# MAGUK p55 subfamily member 7 (Mpp7) in Mus musculus [Q8BVD5]

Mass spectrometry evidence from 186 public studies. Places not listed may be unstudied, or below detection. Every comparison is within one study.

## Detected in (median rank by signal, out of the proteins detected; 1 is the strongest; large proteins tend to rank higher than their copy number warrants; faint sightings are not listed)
- Paneth cells (Mus musculus with Salmonella enterica); rank 530 of 4600 (1 study)
- Paneth cells; rank 570 of 4600 (1 study)
- lung tumor; rank 780 of 5500 (1 study)
- podocytes; rank 1200 of 7400 (1 study)
- cortical thymic epithelial cells; rank 970 of 2900 (1 study)
- hippocampal neurons; rank 1600 of 8000 (1 study)
- colon epithelial cells; rank 1500 of 6800 (3 studies, 890 to 3100)
- colon epithelium (Mus musculus with Citrobacter rodentium); rank 1500 of 6300 (1 study)
- Th17 cells; rank 1600 of 6000 (1 study)
- heart left ventricle; rank 1500 of 5100 (1 study)
- intestinal epithelial cells; rank 2000 of 7300 (1 study)
- glomeruli; rank 2400 of 9700 (1 study)
- submandibular gland; rank 1600 of 3900 (1 study)
- sublingual gland; rank 1600 of 3900 (1 study)
- subcutaneous adipose tissue; rank 2500 of 8700 (1 study)
- IMG microglial cells; rank 2400 of 7700 (2 studies, 600 to 4100)
- spermatocytes; rank 2500 of 7000 (1 study)
- reticulocytes; rank 1600 of 2700 (1 study)
- brain endothelial cells; rank 2200 of 4900 (4 studies, 1500 to 2700)
- lung; rank 2500 of 6400 (10 studies, middle half 1900 to 3900)
- visceral adipose tissue; rank 2500 of 6300 (2 studies, 2300 to 2700)
- blastocyst; rank 2100 of 4400 (3 studies, 1700 to 2500)
- KP-1 cells; rank 1900 of 3600 (1 study)
- MH22a cells; rank 2600 of 6300 (1 study)
- RAW264.7 cells; rank 1700 of 2800 (1 study)
- KPK cells; rank 2100 of 3700 (1 study)
- kidney; rank 2600 of 5800 (16 studies, middle half 2200 to 3300)
- forebrain; rank 3000 of 7600 (1 study)
- ML-1 cells; rank 2900 of 7000 (1 study)
- epididymal white adipose tissue; rank 2600 of 5500 (4 studies, 1900 to 4200)
- iKras PDAC cells; rank 2500 of 5100 (1 study)
- thoracic aorta; rank 3200 of 7900 (1 study)
- T-cell blasts; rank 2300 of 4100 (1 study)
- brown adipose tissue; rank 2800 of 6000 (4 studies, 1400 to 3600)
- LM3 cells; rank 2800 of 5800 (1 study)
- cerebellum; rank 3000 of 6600 (3 studies, 2800 to 4700)
- pluripotent stem cells; rank 3100 of 7000 (1 study)
- hepatoma cells; rank 3400 of 8600 (1 study)
- muscle-tendon junction; rank 2200 of 3400 (1 study)
- gastruloids; rank 2900 of 5500 (1 study)
- striatum; rank 3500 of 7800 (3 studies, 3200 to 3600)
- microglia; rank 3100 of 6400 (2 studies, 1900 to 4400)
- retina; rank 3400 of 7300 (1 study)
- gonadal white adipocytes; rank 3500 of 7600 (1 study)
- pancreatic islets; rank 3400 of 7200 (4 studies, 1400 to 4000)
- E0771 cells; rank 3100 of 6000 (1 study)
- NIH-3T3 cells; rank 3000 of 5700 (1 study)
- kidney tubules; rank 3100 of 6100 (2 studies, 2600 to 3700)
- gonadal adipose tissue; rank 3200 of 6400 (1 study)
- T cells; rank 3300 of 6500 (2 studies, 3200 to 3300)
- liver; rank 3300 of 6500 (13 studies, middle half 2800 to 4700)
- B cells; rank 3400 of 7100 (2 studies, 3000 to 3800)
- AML12 cells; rank 3100 of 5600 (2 studies, 2000 to 4200)
- embryonic stem cells; rank 2900 of 5100 (20 studies, middle half 2200 to 3300)
- mIMCD-3 cells; rank 2900 of 5100 (2 studies, 2300 to 3600)
- pancreas; rank 3600 of 7400 (2 studies, 3500 to 3700)
- bone marrow neutrophils; rank 2700 of 4200 (1 study)
- Th2 cells; rank 3600 of 7200 (2 studies, 3400 to 3700)
- glomerulus; rank 3000 of 5100 (4 studies, 1900 to 3600)
- Hepa 1-6 cells; rank 3700 of 7800 (1 study)
- paw skin; rank 3600 of 6900 (2 studies, 3200 to 3900)
- large intestine; rank 3700 of 7300 (1 study)
- gastric epithelial cells; rank 2900 of 4400 (1 study)
- femur; rank 3500 of 6200 (1 study)
- stomach; rank 3900 of 7700 (3 studies, 3300 to 4700)
- cortical astrocytes; rank 3700 of 6500 (1 study)
- colon; rank 4300 of 8800 (3 studies, 3400 to 5500)
- left ventricle; rank 3200 of 4900 (1 study)
- embryonic fibroblasts; rank 3900 of 6900 (9 studies, middle half 3100 to 4500)
- blood progenitor cells; rank 4300 of 8300 (1 study)
- ovary; rank 4200 of 7900 (1 study)
- intestinal organoids; rank 3200 of 4600 (1 study)
- heart; rank 3300 of 4800 (5 studies, 2000 to 3900)
- pancreatic cancer cells; rank 4000 of 7100 (1 study)
- pancreatic cancer organoids; rank 3400 of 5100 (1 study)
- liver sinusoidal endothelial cells; rank 3900 of 6500 (1 study)
- lung fibroblasts; rank 4000 of 7100 (1 study)
- posterior presomitic mesoderm; rank 4300 of 7800 (1 study)
- right ventricle; rank 3500 of 5100 (1 study)
- MEF cells; rank 3500 of 5100 (1 study)
- thymus; rank 4300 of 7900 (2 studies, 4200 to 4400)
- small intestine; rank 3500 of 5200 (1 study)
- left atrium; rank 3600 of 5500 (1 study)
- subcutaneous white adipose tissue; rank 4100 of 7100 (2 studies, 3600 to 4700)
- distal colon; rank 3800 of 6000 (1 study)
- CGR8 cells; rank 3800 of 6000 (1 study)
- pelvis; rank 3900 of 6100 (1 study)
- forearm bone; rank 4100 of 6400 (1 study)
- bone marrow-derived macrophages; rank 4300 of 7100 (2 studies, 4300 to 4400)
- proximal colon; rank 4000 of 5900 (1 study)
- bone marrow inflammatory monocytes; rank 4300 of 6700 (1 study)
- intestine; rank 4700 of 7600 (3 studies, 2700 to 5000)
- embryo head; rank 4700 of 7400 (1 study)
- tenocytes; rank 4300 of 6200 (1 study)
- CD8+ T cells; rank 4800 of 7400 (4 studies, 4600 to 5200)
- adipose tissue; rank 4500 of 6500 (1 study)
- brain; rank 4900 of 7500 (5 studies, 320 to 5900)
- anterior presomitic mesoderm; rank 5100 of 7500 (1 study)
- kidney glomerulus; rank 5500 of 8800 (1 study)
- somites; rank 5300 of 7800 (1 study)

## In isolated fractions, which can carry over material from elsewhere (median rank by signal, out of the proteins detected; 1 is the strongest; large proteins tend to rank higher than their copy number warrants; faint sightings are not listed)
- heart left ventricle, soluble fraction; rank 1500 of 5500 (1 study)
- embryonic stem cells, nucleus; rank 1600 of 6700 (1 study)

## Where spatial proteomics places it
- plasma membrane; cortical neurons, E14TG2a cells

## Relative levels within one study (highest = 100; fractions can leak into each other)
- kidney 100, brain 35, liver 29
- blastocyst 100, morula 59, MII oocytes 6
- kidney 100, liver 59, brain 44
- fractions of neural stem cells: nucleus 100, whole 61, cytosol 41
- septum 100, cerebellum 89, striatum 56, tectum 53, down to hippocampus 25

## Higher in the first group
- LPS and IL-4 (24 h) vs naive, in CD19+ B cells sorted from lymph nodes of adult C57BL/6 mice: 3.7x (n=3)
- anti-IgM (40 h) vs naive, in B cells purified from lymph nodes of adult C57BL/6 mice: 1.9x (n=3)
- anti-IgM + anti-CD40 (40 h) vs naive, in B cells purified from lymph nodes of adult C57BL/6 mice: 2.1x (n=3)
- anti-IgM + anti-CD40 + IL-4 (40 h) vs naive, in B cells purified from lymph nodes of adult C57BL/6 mice: 2.2x (n=3)
- anti-IgM + IL-4 (40 h) vs naive, in B cells purified from lymph nodes of adult C57BL/6 mice: 2x (n=3)
- blastocyst vs full-grown oocyte, in blastocysts from C57BL/6J female x PWK/PhJ male mice, cultured in vitro from 8-cell embryos vs full-grown oocytes of C57BL/6J female mice: quantified only in Blastocyst (n=2)
- CD3/CD28 stimulation for 48 h vs not stimulated, Foxk1 knockout, in CD8+ T cells from wild-type mice: 2.8x (n=4)
- CYLD-deficient vs wild-type, day 4 of reprogramming, in mouse embryonic fibroblasts and early iPSC colonies during reprogramming with Yamanaka factors: 1.5x (n=3)
- day 3 vs day 0 of reprogramming, wild-type, in mouse embryonic fibroblasts and early iPSC colonies during reprogramming with Yamanaka factors: 2x (n=3)
- day 3 vs day 0 of reprogramming, CYLD-deficient, in mouse embryonic fibroblasts and early iPSC colonies during reprogramming with Yamanaka factors: 1.7x (n=3)
- Slc33a1 knockout with empty vector vs Slc33a1 cDNA add-back, in Slc33a1 knockout KPK mouse lung cancer cells: 1.3x (n=3)
- hepatocyte Tsc1 knockout with RagA GTP vs wild type, in livers of adult female mice after 24 h fasting: 1.5x (n=4)
- osmotic stress (sucrose 450 mosm/L, 24 h) vs control medium, both mock transfected, in mouse embryonic fibroblast (MEF) cells: 1.8x (n=5)
- osmotic stress (sucrose 450 mosm/L, 24 h) vs control medium, both Bpgm knockdown, in mouse embryonic fibroblast (MEF) cells: 1.8x (n=5)

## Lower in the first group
- rapamycin vs no rapamycin, both with anti-IgM + anti-CD40 + IL-4, in primary B cells from mouse lymph nodes, activated in culture: 2.3x (n=3)
- GATA-2 -77 enhancer mutant vs wild type, in FACS-sorted blood progenitor cells from mice: 1.5x (n=3)
- Emc3 knockout vs floxed control, in brown adipose tissue of mice: 2.2x (n=3)
- catalytic-mutant LSD1 (A540E/K662A) rescue vs Lsd1 knockout, in mouse CCE embryonic stem cells: 1.3x (n=4)
- medium from Atg7 knockout adipocytes vs medium from wild type adipocytes, both on high-fat diet, in medium conditioned for 24 h by gonadal white adipose tissue adipocytes from high-fat-diet-fed mice: 3.6x (n=4)
- differentiated enterocyte-like state (Wnt inhibition with IWP-2) vs crypt-like state (Wnt stimulation with CHIR99021), in mini-gut organoids grown from mouse Lgr5+ intestinal stem cells in Matrigel: 1.8x (n=3)
- differentiated (Wnt inhibition, IWP-2) vs crypt-like (Wnt stimulation, CHIR99021), in mini-gut organoids grown in Matrigel from mouse Lgr5+ intestinal stem cells: 1.7x (n=3)
- Slc6a6 (TauT) knockout vs wild type, in Lin-negative leukemia stem cells sorted from spleens of leukemic mice: 1.8x (n=5)
- 4 weeks vs 1 week of age, in liver of C57BL/6J mice: 1.6x (n=10)
- zygotene vs leptotene spermatocytes, in sorted male germ cells from mouse testis: 2.4x (n=3)
- early pachytene vs zygotene spermatocytes, in sorted male germ cells from mouse testis: 2.3x (n=3)
- 4 weeks vs 1 week of age, in spleen of C57BL/6J mice: 1.7x (n=10)

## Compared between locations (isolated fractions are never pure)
- isolated brain endothelial cells vs full brain tissue, in Mus musculus: 4.6x higher (n=4)
- cerebellum vs frontal cortex, in Mus musculus: 3x higher (n=8)
- kidney vs brain, in Mus musculus: 2.8x higher (n=2)
- kidney vs brain, in Mus musculus: 2.2x higher (n=2)
- kidney vs liver, ZT4, in Mus musculus nuclear extract: 6.8x higher (n=3)
- kidney vs liver, ZT7, in Mus musculus nuclear extract: 4.6x higher (n=3)
- kidney vs liver, ZT10, in Mus musculus nuclear extract: 7x higher (n=3)
- liver vs brain, in Mus musculus: 1.3x higher (n=2)
- lung vs liver, ZT7, in Mus musculus nuclear extract: 4.4x higher (n=3)
- lung vs liver, ZT10, in Mus musculus nuclear extract: 8.7x higher (n=3)
- nucleus vs whole cell input, in mouse neural stem cells: 1.7x higher (n=4)
- nucleus vs cytosol, in mouse neural stem cells: 2.4x higher (n=4)
- TIS vs parental cell lysate, in Mus musculus T-cell blasts: 4.5x higher (n=3)
- exosomes vs parental cell lysate, in Mus musculus T-cell blasts: 3x higher (n=3)
- TIS vs parental cell lysate, in Mus musculus T-cell blasts: 9.8x higher (n=3)
- exosomes vs parental cell lysate, in Mus musculus T-cell blasts: 5.9x higher (n=3)

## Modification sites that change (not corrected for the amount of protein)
- S490 phosphorylation (Q8BVD5): TNF vs untreated, both insulin-stimulated, in mouse 3T3-L1 adipocytes differentiated in culture: 2.8x lower (n=4)
- Y440 phosphotyrosine (Q8BVD5): Fgfr2 lacking exon 18 vs full-length Fgfr2, in mouse NMuMG mammary epithelial cells stably expressing the indicated construct: quantified only in Fgfr2-dE18 (n=3)
- Y444 phosphotyrosine (Q8BVD5): Fgfr2 lacking exon 18 vs full-length Fgfr2, in mouse NMuMG mammary epithelial cells stably expressing the indicated construct: 2x higher (n=3)